# G/T mismatch-specific thymine DNA glycosylase (Tdg) in Mus musculus

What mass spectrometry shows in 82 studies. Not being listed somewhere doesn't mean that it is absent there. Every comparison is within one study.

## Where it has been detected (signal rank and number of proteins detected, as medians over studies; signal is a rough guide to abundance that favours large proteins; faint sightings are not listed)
- inhibitory forebrain neurons — #1100 of 3800 (1 study)
- forebrain excitatory neurons — #1600 of 4700 (1 study)
- posterior presomitic mesoderm — #2600 of 7400 (1 study)
- podocytes — #2600 of 7400 (1 study)
- embryonic cerebral cortex — #2400 of 6200 (2 studies, 2100 to 2700)
- cortical neurons (Mus musculus with West Nile virus) — #2100 of 4800 (1 study)
- NSC-34 cells — #2500 of 6300 (1 study)
- cortical neurons — #2400 of 6000 (5 studies, 2200 to 5200)
- neocortex — #2300 of 5100 (1 study)
- embryo head — #2900 of 7400 (1 study)
- cerebellum — #2500 of 5100 (2 studies, 1000 to 3900)
- MEF cells — #2500 of 5100 (1 study)
- B16-F10 cells — #3100 of 7400 (1 study)
- retina — #3000 of 5900 (6 studies, 1700 to 3600)
- ML-1 cells — #3300 of 7000 (1 study)
- anterior presomitic mesoderm — #3500 of 7500 (1 study)
- hematopoietic progenitor cells — #3300 of 6600 (1 study)
- spinal cord macrophages — #3700 of 8400 (1 study)
- cerebral cortex — #3500 of 7000 (3 studies, 1700 to 4100)
- paw skin — #3500 of 6900 (2 studies, 3400 to 3600)
- neuroblastoma tumor — #3800 of 8200 (2 studies, 3100 to 4600)
- B cells — #3700 of 7500 (1 study)
- Th2 cells — #3700 of 7200 (1 study)
- IMG microglial cells — #3900 of 7700 (2 studies, 3900 to 4000)
- hippocampal neurons — #4000 of 8000 (1 study)
- γδT17 cells — #3500 of 6100 (1 study)
- embryonic fibroblasts — #3900 of 6900 (5 studies, 3400 to 5700)
- somites — #4100 of 7500 (1 study)
- spinal cord stem cell cultures — #4200 of 7700 (1 study)
- cardiac outflow tract — #3800 of 6200 (1 study)
- CD8+ T cells — #4200 of 7700 (4 studies, 2500 to 4500)
- primary neurons — #4600 of 9200 (1 study)
- activated B cells — #4300 of 7800 (2 studies, 3500 to 5000)
- N9 microglia — #3900 of 6300 (1 study)
- NIH-3T3 cells — #4200 of 6800 (2 studies, 4000 to 4300)
- CD4+ T cells — #4500 of 7500 (2 studies, 4400 to 4500)
- intestinal epithelial cells — #4400 of 7300 (1 study)
- MIN6 cells — #5000 of 8300 (1 study)
- C2C12 cells — #4800 of 7200 (1 study)
- thymus — #5000 of 7900 (2 studies, 4900 to 5100)
- Neuro-2a cells — #4800 of 7200 (2 studies, 4500 to 5000)
- Hepa 1-6 cells — #5000 of 7800 (1 study)
- liver — #5000 of 7700 (2 studies, 3900 to 6000)
- colon epithelial cells — #5000 of 7700 (1 study)
- mammary xenograft tumor (Homo sapiens with Mus musculus) — #5200 of 8100 (1 study)
- glomeruli — #5900 of 9700 (1 study)
- hepatoma cells — #5600 of 8600 (1 study)
- striatum — #6100 of 8800 (1 study)

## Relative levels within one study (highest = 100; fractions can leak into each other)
- paw skin 100, dorsal root ganglion 23

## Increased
- LPS + IL-4 stimulation vs naive [primary B cells from mouse lymph nodes, activated in culture]: 8.5× (n=3)
- activated vs naive [primary B cells from mouse lymph nodes]: 9.6× (n=3)
- LPS and IL-4 (24 h) vs naive [CD19+ B cells sorted from lymph nodes of adult C57BL/6 mice]: 5.2× (n=3)
- TLR9 ligand added vs none, in wild-type B cells stimulated with anti-IgM and anti-CD40 [splenic CD23+ B cells from mice, purified and stimulated in vitro]: 2.1× (n=4)
- TLR9 ligand added vs none, in Rock1 knockout B cells stimulated with anti-IgM and anti-CD40 [splenic CD23+ B cells from mice, purified and stimulated in vitro]: 2.4× (n=4)
- anti-CD40 + IL-4 (40 h) vs naive [B cells purified from lymph nodes of adult C57BL/6 mice]: 2.6× (n=3)
- CD3/CD28 activation for 24 h vs non-stimulated, empty vector [primary CD4+ T cells from mice transduced with an empty vector]: 2.1× (n=4)
- CD3/CD28 activation for 48 h vs non-stimulated, empty vector [primary CD4+ T cells from mice transduced with an empty vector]: 1.5× (n=4)
- 96 h vs 0 h [mouse embryonic stem cell-derived gastruloids]: quantified only in 96 h (n=3)
- IL-4 vs untreated [cultured primary mouse mast cells]: 2.5× (n=4)
- IgE and IL-4 vs untreated [cultured primary mouse mast cells]: 2.6× (n=4)
- IgE and IL-33 vs untreated [cultured primary mouse mast cells]: 1.5× (n=4)
- IL-4 and IL-33 vs untreated [cultured primary mouse mast cells]: 2.2× (n=4)
- IgE, IL-4 and IL-33 vs untreated [cultured primary mouse mast cells]: 1.7× (n=4)
- CpG vs mock [MutuDC dendritic cell line from mouse]: quantified only in CpG (n=3)
- bafilomycin A1 vs mock [MutuDC dendritic cell line from mouse]: quantified only in BafA1 (n=3)
- rod-specific Vhl knockout vs control [outer nuclear layer of retinas from 2.5-month-old mice]: 1.6× (n=6)
- Pkp2 conditional knockout vs control [right ventricle of mice]: 1.3× (n=5)

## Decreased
- Myc knockout vs control [splenic follicular B cells from mice, sorted and activated in culture with anti-IgM and IL-4 for 24 h]: 1.8× (n=3)
- 4 weeks vs 1 week of age [brain of C57BL/6J mice]: 2.4× (n=9)
- late G1 (high phospho-Rb) vs G0/early G1 (low phospho-Rb) [activated OT-1 CD8 T cells expanded in culture from mouse lymph nodes, fixed and sorted by cell cycle phase]: 2.4× (n=3)
- C. rodentium-attached vs non-attached cells, wild-type infection at 6 dpi [EpCAM+ colonic epithelial cells sorted from distal colon of C57BL/6 mice]: 1.4× (n=3)
- cycloheximide vs none, during 4.5 h anti-CD3 restimulation, wild type [in vitro activated cytotoxic T lymphocytes from mouse, maintained in IL-2]: 2.1× (n=4)
- cycloheximide vs none, during 4.5 h anti-CD3 restimulation, Usp30 knockout [in vitro activated cytotoxic T lymphocytes from mouse, maintained in IL-2]: 1.6× (n=4)
- ethanol vs untreated, in Bbs4 knockout cells [mouse kidney medullary (KM) cells]: quantified only in Bbs4 KO untreated (n=3)
- low arginine vs normal arginine medium, both with DMSO [mouse MBEC4 brain microvascular endothelial cells]: 2.6× (n=3)
- low arginine vs normal arginine medium, both with GCN2iB [mouse MBEC4 brain microvascular endothelial cells]: 2.4× (n=3)

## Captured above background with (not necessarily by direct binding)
- flow-sorted mitotic chromosomes vs mitotic lysate pellet [mitotic lysate pellet of metaphase-arrested mouse E14Tg2a embryonic stem cells]: quantified only in Sorted chromosomes (n=3)
- double-stranded ISD vs single-stranded ISD DNA [nucleic acid affinity pull-downs from lysates of mouse RAW 264.7 macrophages]: 3.1× (n=4)